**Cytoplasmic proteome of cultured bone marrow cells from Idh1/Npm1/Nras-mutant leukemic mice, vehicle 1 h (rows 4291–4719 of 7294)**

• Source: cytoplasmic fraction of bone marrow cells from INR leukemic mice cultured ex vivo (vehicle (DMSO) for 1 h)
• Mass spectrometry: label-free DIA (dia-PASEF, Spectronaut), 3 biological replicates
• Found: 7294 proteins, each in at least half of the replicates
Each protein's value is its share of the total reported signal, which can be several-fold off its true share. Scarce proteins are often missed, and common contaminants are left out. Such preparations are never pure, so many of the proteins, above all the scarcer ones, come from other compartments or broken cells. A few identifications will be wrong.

| gene | abundance (ppm) | annotated in |
| --- | --- | --- |
| Armc1 | 14 | cytoplasm and mitochondrion |
| Trmt44 | 14 | cytoplasm |
| Pask | 14 | cytoplasm and nucleus |
| Uhrf2 | 14 | nucleus and chromosome |
| Wdr41 | 13 | cytoplasm |
| Synj2 | 13 | cytoplasm and cell membrane |
| Gigyf1 | 13 |  |
| Baz2b | 13 | nucleus |
| Gpn3 | 13 |  |
| Kbtbd11 | 13 |  |
| Nipsnap2 | 13 | mitochondrion and cytoplasm |
| Tbc1d10c | 13 |  |
| Klhl25 | 13 |  |
| Med15 | 13 | cytoplasm and nucleus |
| Atp2a1 | 13 | endoplasmic reticulum and sarcoplasmic reticulum membrane |
| Gfer | 13 | mitochondrion |
| Prkag2 | 13 |  |
| Taf12 | 13 | nucleus |
| Spart | 13 | cytoplasm and midbody |
| Mettl14 | 13 | nucleus |
| Ssbp2 | 13 | nucleus |
| Spata13 | 13 | cytoplasm and cell projection |
| Btbd1 | 13 | cytoplasm |
| Ankrd27 | 13 | early endosome and late endosome |
| Polr3d | 13 | nucleus |
| Sass6 | 13 | cytoplasm and cytoskeleton |
| Angel2 | 13 |  |
| Pik3c2a | 13 | cell membrane and cytoplasmic vesicle |
| Glg1 | 13 | cell membrane and Golgi |
| Tsc2 | 13 | lysosome and cytoplasm |
| Stag1 | 13 | nucleus and chromosome |
| Kbtbd4 | 13 |  |
| Ifit3 | 13 | cytoplasm and mitochondrion |
| Tnip2 | 13 | cytoplasm |
| Cpsf4 | 13 | nucleus |
| Dtl | 13 | nucleus and cytoplasm |
| Pdha1 | 13 | mitochondrion |
| Irak1 | 13 | cytoplasm and nucleus |
| Klhl9 | 13 |  |
| Mydgf | 13 | secreted and endoplasmic reticulum |
| Tlk1 | 13 | nucleus |
| Tle5 | 13 | nucleus |
| Nphp3 | 13 | cell projection and cilium |
| Gstt3 | 13 | cytoplasm |
| Ttc9c | 13 |  |
| Rnpc3 | 13 | nucleus |
| Lamtor2 | 13 | late endosome membrane and lysosome |
| Cask | 13 | nucleus and cytoplasm |
| Tjp3 | 13 | cell membrane and cell junction |
| Gga3 | 13 | Golgi and endosome membrane |
| Atp5if1 | 13 | mitochondrion |
| Ctsl | 13 | lysosome and apical cell membrane |
| Slu7 | 13 | nucleus and cytoplasm |
| Bag4 | 13 | cytoplasm |
| Topbp1 | 13 | nucleus and chromosome |
| Nfatc3 | 13 | cytoplasm and nucleus |
| Nmnat1 | 13 | nucleus and cytoplasm |
| Slfn1 | 13 | cytoplasm and nucleus |
| Tm9sf4 | 13 | membrane and Golgi |
| Nom1 | 13 | nucleus and nucleolus |
| Naa40 | 13 | cytoplasm and nucleus |
| Hibadh | 13 | mitochondrion |
| Mthfd1l | 13 | mitochondrion |
| Sh3pxd2b | 13 | cytoplasm and cell projection |
| Cdc42bpg | 13 | cytoplasm |
| Trip4 | 13 | nucleus and cytoplasm |
| Nol11 | 13 | nucleus and nucleolus |
| Ccnt1 | 13 | nucleus |
| Nf2 | 13 | cell membrane and cell projection |
| Cdc42ep4 | 13 | endomembrane system and cytoplasm |
| Rbm15b | 13 | nucleus and nucleoplasm |
| Ap3m2 | 13 | Golgi and cytoplasmic vesicle membrane |
| Vav2 | 13 |  |
| Smn1 | 13 | nucleus and gem |
| Ttc32 | 13 |  |
| Arhgap6 | 13 | cytoplasm |
| Atp5f1c | 13 | mitochondrion |
| Mindy2 | 13 |  |
| Spg11 | 13 | cytoplasm and cytosol |
| Rai14 | 13 | cytoplasm and cytoskeleton |
| Tonsl | 13 | nucleus and chromosome |
| Hadha | 13 | mitochondrion |
| Jmjd7 | 13 | nucleus and cytoplasm |
| Spc25 | 13 | nucleus and chromosome |
| Zmat2 | 13 | nucleus |
| Cfap418 | 13 | cytoplasm and photoreceptor inner segment |
| Rab28 | 13 | cell membrane and cytoplasm |
| Fbxo45 | 13 | secreted and postsynaptic cell membrane |
| Atp2a3 | 13 | endoplasmic reticulum and sarcoplasmic reticulum membrane |
| Mecp2 | 13 | nucleus |
| Sec11a | 13 | endoplasmic reticulum |
| Ints5 | 13 | nucleus and cytoplasm |
| Polr3h | 13 | nucleus |
| Natd1 | 13 |  |
| Slc1a5 | 13 | cell membrane and melanosome |
| Flcn | 13 | lysosome and cytoplasm |
| Ammecr1l | 13 |  |
| Custos | 13 | nucleus |
| Smug1 | 13 | nucleus |
| Tbc1d8 | 13 |  |
| Cpt1a | 13 | mitochondrion |
| Ep400 | 13 | nucleus |
| Arhgap31 | 13 | cell projection and lamellipodium |
| Zgpat | 13 | nucleus |
| Bmp2k | 13 | nucleus |
| Rab38 | 13 | cell membrane and cytoplasmic vesicle |
| Txnrd2 | 13 | mitochondrion |
| Cmc1 | 13 | mitochondrion |
| Dnajc3 | 13 | endoplasmic reticulum |
| Nxt1 | 13 | nucleus and cytoplasm |
| Atxn7l3b | 12 | cytoplasm |
| Pwwp3a | 12 | nucleus |
| Kat8 | 12 | nucleus and chromosome |
| Abraxas1 | 12 | nucleus |
| Znf516 | 12 | nucleus |
| Ddx55 | 12 | nucleus and nucleoplasm |
| Q922M7 | 12 | nucleus |
| Sec61b | 12 | endoplasmic reticulum |
| Mau2 | 12 | nucleus and nucleoplasm |
| Kctd5 | 12 | cytoplasm and cytosol |
| Colgalt1 | 12 | endoplasmic reticulum |
| Sos2 | 12 |  |
| Jmy | 12 | nucleus and cytoplasmic vesicle |
| Gstcd | 12 | cytoplasm |
| Myh3 | 12 | cytoplasm and myofibril |
| Med18 | 12 | nucleus |
| Ccdc86 | 12 | nucleus and chromosome |
| Brd9 | 12 | nucleus |
| Tmem43 | 12 | endoplasmic reticulum and nucleus |
| Mad1l1 | 12 | nucleus and chromosome |
| Pcm1 | 12 | cytoplasm and cytoskeleton |
| Map2k7 | 12 | nucleus and cytoplasm |
| Ipo13 | 12 | cytoplasm and nucleus |
| Stoml2 | 12 | cell membrane and mitochondrion |
| Gemin8 | 12 | nucleus and gem |
| Ibtk | 12 | cytoplasm and membrane |
| Inpp5j | 12 | cytoplasm |
| Dop1b | 12 | early endosome membrane and Golgi |
| Tpmt | 12 | cytoplasm |
| Zfand1 | 12 | cytoplasm and stress granule |
| Il3ra | 12 | cell membrane and endomembrane system |
| Mif4gd | 12 | cytoplasm and nucleus |
| Ints12 | 12 | nucleus |
| Scarb1 | 12 | cell membrane and membrane |
| Grap2 | 12 | nucleus and cytoplasm |
| Zfand2b | 12 | endoplasmic reticulum |
| Tec | 12 | cytoplasm and cell membrane |
| Fam111a | 12 | nucleus and chromosome |
| Cep43 | 12 | cytoplasm and cytoskeleton |
| Rcbtb2 | 12 | cytoplasmic vesicle and secretory vesicle |
| Pitpnm1 | 12 | cytoplasm and Golgi |
| Rras | 12 | cell membrane |
| Pimreg | 12 | nucleus and nucleolus |
| Tfdp1 | 12 | nucleus and cytoplasm |
| Rnf7 | 12 | cytoplasm and nucleus |
| Atp5mg | 12 | mitochondrion |
| Ivd | 12 | mitochondrion |
| Senp6 | 12 | nucleus |
| Zbtb7a | 12 | nucleus |
| Usp3 | 12 | nucleus and cytoplasm |
| Chp1 | 12 | nucleus and cytoplasm |
| Tspan14 | 12 | cell membrane |
| Mrps30 | 12 | mitochondrion |
| Chmp7 | 12 | cytoplasm and nucleus |
| Trim32 | 12 | cytoplasm |
| Ap4b1 | 12 | Golgi |
| Papolg | 12 | nucleus |
| Emd | 12 | nucleus |
| Gemin6 | 12 | nucleus and nucleoplasm |
| Uqcrc1 | 12 | mitochondrion |
| Q3U6N9 | 12 |  |
| Pak4 | 12 | cytoplasm |
| Slc25a24 | 12 | mitochondrion |
| Trim26 | 12 | cytoplasm and nucleus |
| Sema4d | 12 | cell membrane |
| Aifm1 | 12 | mitochondrion and cytoplasm |
| Cdkn1a | 12 | cytoplasm and nucleus |
| Ly86 | 12 | secreted and extracellular space |
| Mysm1 | 12 | nucleus and cytoplasm |
| Birc2 | 12 | cytoplasm and nucleus |
| Adat2 | 12 |  |
| Map2k5 | 12 | cytoplasm |
| Mbd4 | 12 | nucleus |
| Znf330 | 12 | nucleus and nucleolus |
| Fam118a | 12 | membrane |
| Kxd1 | 12 | lysosome |
| Tprg1l | 12 | cytoplasmic vesicle and secretory vesicle |
| Ppp1r35 | 12 | cytoplasm and cytoskeleton |
| Efr3a | 12 | cell membrane and cytoplasm |
| Desi1 | 12 | cytoplasm and nucleus |
| Mthfs | 12 | cytoplasm |
| Slc7a1 | 12 | cell membrane |
| Stambpl1 | 12 |  |
| Slc25a12 | 12 | mitochondrion |
| Polr2j | 12 | nucleus |
| Cebpb | 12 | nucleus and cytoplasm |
| Tubgcp6 | 12 | cytoplasm and cytoskeleton |
| Phrf1 | 12 |  |
| Bgn | 12 | secreted and extracellular space |
| Nfic | 12 | nucleus |
| Dock6 | 12 | cytoplasm and perinuclear region |
| Zcchc4 | 12 | cytoplasm and nucleus |
| Dmxl1 | 12 |  |
| Apex2 | 12 | nucleus and cytoplasm |
| Scin | 12 | cytoplasm and cytoskeleton |
| Tex30 | 12 |  |
| Rbsn | 12 | cell membrane and early endosome membrane |
| Haus2 | 12 | cytoplasm and cytoskeleton |
| Phf14 | 12 | nucleus and chromosome |
| Srpra | 12 | endoplasmic reticulum |
| Gpatch1 | 12 |  |
| Lrpprc | 12 | mitochondrion and nucleus |
| Akt3 | 12 | nucleus and cytoplasm |
| Gse1 | 12 |  |
| Dus1l | 12 | cytoplasm and nucleus |
| Acot2 | 12 | mitochondrion |
| Itgax | 12 | membrane |
| Rnf6 | 12 | nucleus and cytoplasm |
| Scfd2 | 12 |  |
| Ifnar2 | 12 | cell membrane and secreted |
| Ap5z1 | 12 | cytoplasm and nucleus |
| Etv3 | 12 | nucleus |
| Dnmt3b | 12 | nucleus |
| Akap8l | 12 | nucleus and pml body |
| Gskip | 12 | cytoplasm and nucleus |
| Kctd20 | 12 | cytoplasm |
| Cntln | 12 | cytoplasm and cytoskeleton |
| Vhl | 12 | cytoplasm and cell membrane |
| Lsm14b | 12 | cytoplasm and cytoplasmic ribonucleoprotein granule |
| Znf414 | 12 | nucleus |
| Morc2a | 12 | nucleus and cytoplasm |
| Usp34 | 12 |  |
| Fosl2 | 11 | nucleus |
| Abi2 | 11 | cell projection and lamellipodium |
| Trub1 | 11 | nucleus and cytoplasm |
| R3hcc1 | 11 |  |
| Nsa2 | 11 | nucleus and nucleolus |
| Med14 | 11 | nucleus |
| Coa7 | 11 | mitochondrion |
| Fanca | 11 | nucleus and cytoplasm |
| Fbxo42 | 11 |  |
| Nme4 | 11 | mitochondrion |
| Strbp | 11 | cytoplasm and cytoskeleton |
| Acp5 | 11 | lysosome |
| Iqsec2 | 11 | cytoplasm |
| Nefl | 11 | cell projection and axon |
| Lrrc25 | 11 | membrane and cytoplasm |
| Rbm12b2 | 11 |  |
| Tmed4 | 11 | endoplasmic reticulum |
| Trim3 | 11 | cytoplasm and early endosome |
| Znrf2 | 11 | endosome membrane and lysosome |
| Haus1 | 11 | cytoplasm and cytoskeleton |
| Frmd4b | 11 | cytoplasm and cytoskeleton |
| Ifit2 | 11 | cytoplasm and endoplasmic reticulum |
| Pdhb | 11 | mitochondrion |
| Hoxa10 | 11 | nucleus |
| Bsg | 11 | cell membrane and photoreceptor inner segment |
| Tatdn1 | 11 | nucleus |
| Ddx24 | 11 | cytoplasm and nucleus |
| Mettl21A | 11 | cytoplasm |
| Wrap53 | 11 | nucleus and cajal body |
| Zc3h12c | 11 |  |
| Kmo | 11 | mitochondrion |
| Mapk6 | 11 | cytoplasm and nucleus |
| Yju2 | 11 | nucleus |
| Ccdc174 | 11 | nucleus |
| Pgam5 | 11 | mitochondrion |
| Gtse1 | 11 | cytoplasm and cytoskeleton |
| Cep41 | 11 | cytoplasm and cytoskeleton |
| Tsen2 | 11 | nucleus and nucleolus |
| Dnmbp | 11 | cytoplasm and Golgi |
| Scrn3 | 11 |  |
| Usp1 | 11 | nucleus |
| Srf | 11 | nucleus |
| Acaa1a | 11 | peroxisome |
| Myh8 | 11 | cytoplasm and myofibril |
| Khdc4 | 11 | nucleus and cytoplasm |
| Ergic1 | 11 | endoplasmic reticulum and Golgi |
| Rnf13 | 11 | endoplasmic reticulum and late endosome membrane |
| Snx8 | 11 | early endosome membrane |
| Itgav | 11 | cell membrane and cell junction |
| Idh3g | 11 | mitochondrion |
| Wdr75 | 11 | nucleus and nucleolus |
| Micall1 | 11 | recycling endosome membrane and late endosome membrane |
| Def8 | 11 |  |
| Lsg1 | 11 | cytoplasm and endoplasmic reticulum |
| Scnm1 | 11 | nucleus and nucleoplasm |
| Npc1 | 11 | late endosome membrane and lysosome |
| Ndor1 | 11 | cytoplasm and perinuclear region |
| Rrp15 | 11 |  |
| Ncaph2 | 11 | nucleus |
| Med4 | 11 | nucleus |
| Nol6 | 11 | nucleus and nucleolus |
| Resf1 | 11 | nucleus |
| Mmtag2 | 11 |  |
| Katnb1 | 11 | cytoplasm and cytoskeleton |
| Kif21b | 11 | cytoplasm and cytoskeleton |
| Snip1 | 11 | nucleus |
| Cdc37l1 | 11 | cytoplasm |
| Crmp1 | 11 | cytoplasm and cytoskeleton |
| Ceacam1 | 11 | cell membrane and lateral cell membrane |
| Plekho1 | 11 | cell membrane and nucleus |
| Uhrf1 | 11 | nucleus |
| Knl1 | 11 | nucleus and chromosome |
| Zer1 | 11 |  |
| Fdx2 | 11 | mitochondrion |
| Med22 | 11 | nucleus |
| Por | 11 | endoplasmic reticulum |
| Scamp2 | 11 | Golgi and recycling endosome membrane |
| Knstrn | 11 | nucleus and chromosome |
| Alkbh8 | 11 | cytoplasm and nucleus |
| N4bp2l2 | 11 |  |
| Tubb1 | 11 | cytoplasm and cytoskeleton |
| Mix23 | 11 |  |
| Eif1b | 11 |  |
| Pdzd11 | 11 | cytoplasm and cell junction |
| Q91WD4 | 11 |  |
| Prmt9 | 11 | cytoplasm |
| Lrrk2 | 11 | cytoplasmic vesicle and perikaryon |
| Fiz1 | 11 | cytoplasm and nucleus |
| Rere | 11 | nucleus and pml body |
| Nr2c2 | 11 | nucleus |
| Wwp2 | 11 | nucleus |
| Sipa1l3 | 11 | apical cell membrane |
| Lztr1 | 11 | endomembrane system and recycling endosome |
| Irf7 | 11 | nucleus and cytoplasm |
| Sqor | 11 | mitochondrion |
| Tpk1 | 11 |  |
| Slamf7 | 11 | membrane |
| Cdt1 | 11 | nucleus and chromosome |
| Abt1 | 11 | nucleus and nucleolus |
| Eps8l1 | 11 | cytoplasm |
| Golga7 | 11 | Golgi |
| Abl1 | 11 | cytoplasm and cytoskeleton |
| Pi4k2a | 11 | Golgi and membrane raft |
| Scaf1 | 11 | nucleus |
| Snrnp35 | 11 | nucleus |
| Xylb | 11 |  |
| Tcf3 | 11 | nucleus |
| Tbc1d4 | 11 | cytoplasm |
| Edrf1 | 11 | nucleus |
| Dlat | 11 | mitochondrion |
| Bcl2l14 | 11 | cytoplasm |
| Inpp5e | 11 | cytoplasm and cytoskeleton |
| Fnip1 | 11 | lysosome and cytoplasm |
| Ccnl1 | 11 | nucleus and nucleoplasm |
| Plscr3 | 11 | mitochondrion and nucleus |
| Dnajb11 | 11 | endoplasmic reticulum |
| Mogs | 11 | endoplasmic reticulum |
| Cdca7l | 11 | cytoplasm and nucleus |
| Akr1b7 | 11 | cytoplasm |
| Cdin1 | 11 | nucleus and cytoplasm |
| Timm44 | 11 | mitochondrion |
| Chaf1a | 11 | nucleus |
| Tm9sf2 | 11 | endosome membrane and Golgi |
| Med12 | 11 | nucleus |
| Zcchc17 | 11 | nucleus and nucleolus |
| Depdc5 | 11 | lysosome and cytoplasm |
| Txnl4b | 11 | nucleus |
| Sirt5 | 11 | mitochondrion and cytoplasm |
| Ap4e1 | 11 | Golgi |
| Dlst | 10 | mitochondrion and nucleus |
| Hltf | 10 | cytoplasm and nucleus |
| Q8C3W1 | 10 | cytoplasm |
| Txnrd3 | 10 | cytoplasm and nucleus |
| Dalrd3 | 10 |  |
| Far1 | 10 | peroxisome |
| Ercc5 | 10 | nucleus and chromosome |
| Tsc1 | 10 | lysosome and cytoplasm |
| Plcg1 | 10 | cell projection and lamellipodium |
| Mitd1 | 10 | late endosome membrane and midbody |
| Sipa1l1 | 10 | cytoplasm and cytoskeleton |
| Krit1 | 10 | cytoplasm and cytoskeleton |
| Lgals8 | 10 | cytoplasmic vesicle and cytoplasm |
| Trnau1ap | 10 | nucleus and cytoplasm |
| Rad51 | 10 | nucleus and cytoplasm |
| Ccdc117 | 10 | cytoplasm and cytoskeleton |
| Xpa | 10 | nucleus |
| Scamp1 | 10 | Golgi and recycling endosome membrane |
| Q8BGC1 | 10 |  |
| Cttnbp2nl | 10 | cell projection and lamellipodium |
| Vgll4 | 10 | nucleus |
| Znhit3 | 10 | cytoplasm and nucleus |
| Cebpz | 10 | nucleus |
| Alcam | 10 | cell membrane and cell projection |
| Cmtr2 | 10 | nucleus and cytoplasm |
| Tbc1d7 | 10 | lysosome and cytoplasmic vesicle |
| Trerf1 | 10 | nucleus |
| Cinp | 10 | nucleus |
| Sec14l1 | 10 | cytoplasm and Golgi |
| Mier3 | 10 | nucleus |
| Creld2 | 10 | endoplasmic reticulum |
| Kif22 | 10 | nucleus and cytoplasm |
| Csf2ra | 10 | membrane |
| Pycr2 | 10 | cytoplasm and mitochondrion |
| Wipi1 | 10 | Golgi and endosome |
| Msh3 | 10 |  |
| Calm4 | 10 |  |
| Sap30 | 10 | nucleus |
| Shfl | 10 | cytoplasm and nucleus |
| Aebp2 | 10 | nucleus |
| Jun | 10 | nucleus |
| Kin | 10 | nucleus and cytoplasm |
| Ttc12 | 10 | cytoplasm |
| Sars2 | 10 | mitochondrion |
| Kit | 10 | cell membrane and cytoplasm |
| Sntb1 | 10 | cell membrane and sarcolemma |
| Ufsp2 | 10 | endoplasmic reticulum and cytoplasm |
| Fcgr3 | 10 | cell membrane |
| Nuf2 | 10 | nucleus and chromosome |
| Myb | 10 | nucleus |
| Kptn | 10 | lysosome and cell projection |
| Haus7 | 10 | cytoplasm and cytoskeleton |
| Kras | 10 | cell membrane and endomembrane system |
| Dsn1 | 10 | nucleus and chromosome |
| Safb2 | 10 | cytoplasm and nucleus |
| Ercc6 | 10 | nucleus and chromosome |
| Itgb7 | 10 | cell membrane |
| Mms22l | 10 | nucleus and chromosome |
| Cep20 | 10 | cytoplasm and cytoskeleton |
| Smyd2 | 10 | cytoplasm and cytosol |
| Galm | 10 | cytoplasm |
| Ipcef1 | 10 | cytoplasm and cell membrane |
| Clk2 | 10 | nucleus |
| Plscr1 | 10 | cell membrane and nucleus |
| Zcchc2 | 10 |  |
| Atg13 | 10 | cytoplasm and cytosol |
| Obi1 | 10 | chromosome |
| Haus3 | 10 | cytoplasm and cytoskeleton |